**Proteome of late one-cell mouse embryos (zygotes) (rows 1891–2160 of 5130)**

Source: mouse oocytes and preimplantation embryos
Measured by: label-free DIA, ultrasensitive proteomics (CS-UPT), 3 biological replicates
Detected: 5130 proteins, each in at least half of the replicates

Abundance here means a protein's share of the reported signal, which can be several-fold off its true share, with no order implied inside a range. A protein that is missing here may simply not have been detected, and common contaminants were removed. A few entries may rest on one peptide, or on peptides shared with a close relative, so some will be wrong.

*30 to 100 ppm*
Aaas (Aladin); Abcb7 (Iron-sulfur clusters transporter ABCB7, mitochondrial); Abhd4 ((Lyso)-N-acylphosphatidylethanolamine lipase); Acaa1b (3-ketoacyl-CoA thiolase B, peroxisomal); Acaa2 (3-ketoacyl-CoA thiolase, mitochondrial); Acbd5 (Acyl-CoA-binding domain-containing protein 5); Acsl4 (Long-chain-fatty-acid--CoA ligase 4); Actl6a (Actin-like protein 6A); Agfg1 (Arf-GAP domain and FG repeat-containing protein 1); Aida (Axin interactor, dorsalization-associated protein); Akr1b7 (Aldo-keto reductase family 1 member B7); Aldh1l1 (Cytosolic 10-formyltetrahydrofolate dehydrogenase); Alg5 (Dolichyl-phosphate beta-glucosyltransferase); Amdhd2 (N-acetylglucosamine-6-phosphate deacetylase); Anln (Anillin); Ap1s1 (AP-1 complex subunit sigma-1A); Arfgap3 (ADP-ribosylation factor GTPase-activating protein 3); Arl6ip1 (ADP-ribosylation factor-like protein 6-interacting protein 1); Arrdc1 (Arrestin domain-containing protein 1); Atf6 (Cyclic AMP-dependent transcription factor ATF-6 alpha); Atg2a (Autophagy-related protein 2 homolog A); Atp2b1 (Plasma membrane calcium-transporting ATPase 1); Bspry (B box and SPRY domain-containing protein); Btbd10 (BTB/POZ domain-containing protein 10); Bzw1 (eIF5-mimic protein 2); Cast (Calpastatin); Ccdc186 (Coiled-coil domain-containing protein 186); Ccdc88b (Coiled-coil domain-containing protein 88B).
Ccndbp1 (Cyclin-D1-binding protein 1); Ccs (Copper chaperone for superoxide dismutase); Ccz1 (Vacuolar fusion protein CCZ1 homolog); Cdc20 (Cell division cycle protein 20 homolog); Cds1 (Phosphatidate cytidylyltransferase 1); Cdt1 (DNA replication factor Cdt1); Celf1 (CUGBP Elav-like family member 1); Chd4 (Chromodomain-helicase-DNA-binding protein 4); Chmp5 (Charged multivesicular body protein 5); Cks2 (Cyclin-dependent kinases regulatory subunit 2); Clcc1 (Chloride channel CLIC-like protein 1); Clns1a (Methylosome subunit pICln); Clpp (ATP-dependent Clp protease proteolytic subunit, mitochondrial); Cog3 (Conserved oligomeric Golgi complex subunit 3); Cope (Coatomer subunit epsilon); Cox7a2l (Cytochrome c oxidase subunit 7A2-like, mitochondrial); Cpsf1 (Cleavage and polyadenylation specificity factor subunit 1); Crnkl1 (Crooked neck-like protein 1); Cul3 (Cullin-3); Cul5 (Cullin-5); Dctpp1 (dCTP pyrophosphatase 1); Ddhd2 (Triacylglycerol hydrolase DDHD2); Derl3 (Derlin-3); Dpcd (Protein DPCD); Dynll1 (Dynein light chain 1, cytoplasmic); Elac2 (Zinc phosphodiesterase ELAC protein 2); Eps15 (Epidermal growth factor receptor substrate 15); Ergic3 (Endoplasmic reticulum-Golgi intermediate compartment protein 3).
Esrp1 (Epithelial splicing regulatory protein 1); F10 (Coagulation factor X); Fam177a1 (Protein FAM177A1); Fbl (rRNA 2'-O-methyltransferase fibrillarin); Fbxo38 (F-box only protein 38); Fbxo7 (F-box only protein 7); Fdx2 (Ferredoxin-2, mitochondrial); Flad1 (FAD synthase); Foxk1 (Forkhead box protein K1); Gale (UDP-glucose 4-epimerase); Gapvd1 (GTPase-activating protein and VPS9 domain-containing protein 1); Gcnt1 (Beta-1,3-galactosyl-O-glycosyl-glycoprotein beta-1,6-N-acetylglucosaminyltransferase); Gid4 (Glucose-induced degradation protein 4 homolog); Gnai1 (Guanine nucleotide-binding protein G(i) subunit alpha-1); Gnai3 (Guanine nucleotide-binding protein G(i) subunit alpha-3); Gnl1 (Guanine nucleotide-binding protein-like 1); Gosr2 (Golgi SNAP receptor complex member 2); Gpaa1 (GPI-anchor transamidase component GPAA1); Gtf2a2 (Transcription initiation factor IIA subunit 2); Hacd3 (Very-long-chain (3R)-3-hydroxyacyl-CoA dehydratase 3); Hax1 (HCLS1-associated protein X-1); Hdhd5 (Haloacid dehalogenase-like hydrolase domain-containing 5); Hint2 (Adenosine 5'-monophosphoramidase HINT2); Hspa1b/Hspa1a (Heat shock 70 kDa protein 1B); Hspbp1 (Hsp70-binding protein 1); Iars2 (Isoleucine--tRNA ligase, mitochondrial); Ifit1 (Antiviral innate immune response effector IFIT1); Ilkap (Integrin-linked kinase-associated serine/threonine phosphatase 2C).
Ipcef1 (Interactor protein for cytohesin exchange factors 1); Itgb1 (Integrin beta-1); Kif5b (Kinesin-1 heavy chain); Kpna1 (Importin subunit alpha-5); Lgalsl2 (Galectin-like protein 2); Lin7c (Protein lin-7 homolog C); Lpcat1 (Lysophosphatidylcholine acyltransferase 1); Lrrfip2 (Leucine-rich repeat flightless-interacting protein 2); Macf1 (Microtubule-actin cross-linking factor 1, isoforms 1/2/3/4); Macroh2a1 (Core histone macro-H2A.1); Magoh (Protein mago nashi homolog); Manf (Mesencephalic astrocyte-derived neurotrophic factor); Mettl26 (Methyltransferase-like 26); Mfsd1 (Lysosomal dipeptide transporter MFSD1); Mgat4a (Alpha-1,3-mannosyl-glycoprotein 4-beta-N-acetylglucosaminyltransferase A); Mgp (Matrix Gla protein); Micu2 (Calcium uptake protein 2, mitochondrial); Mid1 (E3 ubiquitin-protein ligase Midline-1); Mlf2 (Myeloid leukemia factor 2); Mob4 (MOB-like protein phocein); Mogs (Mannosyl-oligosaccharide glucosidase); Mon2 (Protein MON2 homolog); Mrps5 (Small ribosomal subunit protein uS5m); Msrb3 (Methionine-R-sulfoxide reductase B3, mitochondrial); Mtco1 (Cytochrome c oxidase subunit 1); Mtfr1l (Mitochondrial fission regulator 1-like); Mthfs (5-formyltetrahydrofolate cyclo-ligase); Mtmr2 (Phosphatidylinositol-3,5-bisphosphate 3-phosphatase MTMR2).
Mtpap (Poly(A) RNA polymerase, mitochondrial); Mtss1 (Protein MTSS 1); Mycbp (c-Myc-binding protein); Myg1 (MYG1 exonuclease); Naa15 (N-alpha-acetyltransferase 15, NatA auxiliary subunit); Napg (Gamma-soluble NSF attachment protein); Nat14 (Probable N-acetyltransferase 14); Naxd (ATP-dependent (S)-NAD(P)H-hydrate dehydratase); Ncald (Neurocalcin-delta); Nck1 (SH2/SH3 adapter protein Nck1); Ndfip1 (NEDD4 family-interacting protein 1); Ndufaf7 (Protein arginine methyltransferase NDUFAF7, mitochondrial); Ndufs8 (NADH dehydrogenase [ubiquinone] iron-sulfur protein 8, mitochondrial); Necap2 (Adaptin ear-binding coat-associated protein 2); Nfu1 (NFU1 iron-sulfur cluster scaffold homolog, mitochondrial); Ngef (Ephexin-1); Nhlrc2 (NHL repeat-containing protein 2); Ninj1 (Ninjurin-1); Nit2 (Omega-amidase NIT2); Nlrp9c (NACHT, LRR and PYD domains-containing protein 9C); Nmt1 (Glycylpeptide N-tetradecanoyltransferase 1); Nolc1 (Nucleolar and coiled-body phosphoprotein 1); Npc1 (NPC intracellular cholesterol transporter 1); Nrbf2 (Nuclear receptor-binding factor 2); Ntmt1 (N-terminal Xaa-Pro-Lys N-methyltransferase 1); Nubpl (Iron-sulfur cluster transfer protein NUBPL); Nudcd2 (NudC domain-containing protein 2); Nudt8 (Mitochondrial coenzyme A diphosphatase NUDT8).
Nufip2 (FMR1-interacting protein NUFIP2); Nup160 (Nuclear pore complex protein Nup160); Nup43 (Nucleoporin Nup43); Nup58 (Nucleoporin p58/p45); Nup88 (Nuclear pore complex protein Nup88); Oard1 (ADP-ribose glycohydrolase OARD1); Oga (Protein O-GlcNAcase); Oog3 (Oogenesin-3); Oxa1l (Mitochondrial inner membrane protein OXA1L); Paip1 (Polyadenylate-binding protein-interacting protein 1); Pam16 (Mitochondrial import inner membrane translocase subunit TIM16); Pbdc1 (Protein PBDC1); Pdcd10 (Programmed cell death protein 10); Pdcd2 (Programmed cell death protein 2); Pelo (Protein pelota homolog); Pex1 (Peroxisomal ATPase PEX1); Phpt1 (14 kDa phosphohistidine phosphatase); Pigt (GPI-anchor transamidase component PIGT); Pip4k2a (Phosphatidylinositol 5-phosphate 4-kinase type-2 alpha); Pmpcb (Mitochondrial-processing peptidase subunit beta); Pola2 (DNA polymerase alpha subunit B); Ppp1r21 (Protein phosphatase 1 regulatory subunit 21); Prpf39 (Pre-mRNA-processing factor 39); Prxl2a (Peroxiredoxin-like 2A); Psmc5 (26S proteasome regulatory subunit 8); Psmg2 (Proteasome assembly chaperone 2); Ptma (Prothymosin alpha); Ptov1 (Prostate tumor-overexpressed gene 1 protein homolog).
Ptpn23 (Tyrosine-protein phosphatase non-receptor type 23); Ptpn6 (Tyrosine-protein phosphatase non-receptor type 6); Rab22a (Ras-related protein Rab-22A); Rab38 (Ras-related protein Rab-38); Rbm12 (RNA-binding protein 12); Rbm25 (RNA-binding protein 25); Rbm27 (RNA-binding protein 27); Rcc1 (Regulator of chromosome condensation); Rdh14 (Retinol dehydrogenase 14); Rela (Transcription factor p65); Rfc4 (Replication factor C subunit 4); Rhbdd1 (Rhomboid-related protein 4); Rimkla (N-acetylaspartylglutamate synthase A); Rnf170 (E3 ubiquitin-protein ligase RNF170); Rpl23 (Large ribosomal subunit protein uL14); Rpl32 (Large ribosomal subunit protein eL32); Rps21 (Small ribosomal subunit protein eS21); Rps27 (Small ribosomal subunit protein eS27); Rpusd4 (Pseudouridylate synthase RPUSD4, mitochondrial); RtcA (RNA 3'-terminal phosphate cyclase); Sars2 (Serine--tRNA ligase, mitochondrial); Scarb1 (Scavenger receptor class B member 1); Scfd2 (Sec1 family domain-containing protein 2); Sco1 (Protein SCO1 homolog, mitochondrial); Scyl2 (SCY1-like protein 2); Sdcbp2 (Syntenin-2); Sdf2 (Stromal cell-derived factor 2); Sec11a (Signal peptidase complex catalytic subunit SEC11A).
Sec23ip (SEC23-interacting protein); Sec61a1 (Protein transport protein Sec61 subunit alpha isoform 1); Sephs1 (Selenide, water dikinase 1); Serpina3k (Serine protease inhibitor A3K); Sf3a3 (Splicing factor 3A subunit 3); Sfr1 (Swi5-dependent recombination DNA repair protein 1 homolog); Sgf29 (SAGA-associated factor 29); Sgpl1 (Sphingosine-1-phosphate lyase 1); Sh3bp2 (SH3 domain-binding protein 2); Shtn1 (Shootin-1); Slc27a1 (Long-chain fatty acid transport protein 1); Slc30a3 (Probable proton-coupled zinc antiporter SLC30A3); Slc30a9 (Proton-coupled zinc antiporter SLC30A9, mitochondrial); Smarca4 (SWI/SNF-related matrix-associated actin-dependent regulator of chromatin subfamily A member 4); Smim8 (Small integral membrane protein 8); Smndc1 (Survival of motor neuron-related-splicing factor 30); Smyd3 (Histone-lysine N-methyltransferase SMYD3); Snap23 (Synaptosomal-associated protein 23); Snrnp70 (U1 small nuclear ribonucleoprotein 70 kDa); Snrpe (Small nuclear ribonucleoprotein E); Snx11 (Sorting nexin-11); Spdl1 (Protein Spindly); Srrt (Serrate RNA effector molecule homolog); Srsf6 (Serine/arginine-rich splicing factor 6); Stau1 (Double-stranded RNA-binding protein Staufen homolog 1); Stx8 (Syntaxin-8); Stxbp6 (Syntaxin-binding protein 6); Surf1 (Surfeit locus protein 1).
Szt2 (KICSTOR complex protein SZT2); Tacc1 (Transforming acidic coiled-coil-containing protein 1); Tbc1d9b (TBC1 domain family member 9B); Tbcb (Tubulin-folding cofactor B); Tcl1b3 (Protein TCL1B3); Tex264 (Testis-expressed protein 264 homolog); Thg1l (Probable tRNA(His) guanylyltransferase); Thrap3 (Thyroid hormone receptor-associated protein 3); Tial1 (Nucleolysin TIAR); Tmed5 (Transmembrane emp24 domain-containing protein 5); Tmem11 (Transmembrane protein 11, mitochondrial); Tmem63b (Mechanosensitive cation channel TMEM63B); Tollip (Toll-interacting protein); Tpm3 (Tropomyosin alpha-3 chain); Traf4 (TNF receptor-associated factor 4); Trim11 (E3 ubiquitin-protein ligase TRIM11); Trps1 (Zinc finger transcription factor Trps1); Tsn (Translin); Ttpal (Alpha-tocopherol transfer protein-like); Tusc2 (Tumor suppressor candidate 2); Txn (Thioredoxin); Txn2 (Thioredoxin, mitochondrial); U2af2 (Splicing factor U2AF 65 kDa subunit); Ubap2 (Ubiquitin-associated protein 2); Ube2a (Ubiquitin-conjugating enzyme E2 A); Ubl5 (Ubiquitin-like protein 5); Ufsp2 (Ufm1-specific protease 2); Ugdh (UDP-glucose 6-dehydrogenase).
Unc45a (Protein unc-45 homolog A); Uqcr10 (Cytochrome b-c1 complex subunit 9); Usp8 (Ubiquitin carboxyl-terminal hydrolase 8); Vamp4 (Vesicle-associated membrane protein 4); Vamp8 (Vesicle-associated membrane protein 8); Vars1 (Valine--tRNA ligase); Vcan (Versican core protein); Vps11 (Vacuolar protein sorting-associated protein 11 homolog); Vps45 (Vacuolar protein sorting-associated protein 45); Vps72 (Vacuolar protein sorting-associated protein 72 homolog); Vwa8 (von Willebrand factor A domain-containing protein 8); Wdtc1 (WD and tetratricopeptide repeats protein 1); Wee2 (Wee1-like protein kinase 2); Xpo5 (Exportin-5); Xrcc4 (DNA repair protein XRCC4); Zc2hc1a (Zinc finger C2HC domain-containing protein 1A); Znf706 (Zinc finger protein 706); Zpr1 (Zinc finger protein ZPR1).